RHTO_05514, Phytanoyl-CoA dioxygenase family protein, Rhodotorula toruloides

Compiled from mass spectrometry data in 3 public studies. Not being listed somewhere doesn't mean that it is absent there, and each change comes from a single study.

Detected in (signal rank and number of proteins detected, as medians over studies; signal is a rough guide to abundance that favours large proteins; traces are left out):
- cultured cells: no. 1300 of 2600 (2 studies, 1200 to 1400)

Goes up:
- Rhodotorula toruloides CBS 14 cells grown in batch bioreactor cultures under nitrogen limitation; xylose vs glucose as sole carbon source: 1.6× (n=3)
- Rhodotorula toruloides cells grown on xylose in batch bioreactors; adapted strain with 20 mmol/L H2O2 (171 h) vs parental strain without H2O2 (168 h), both in late stationary phase: 2.2× (n=3)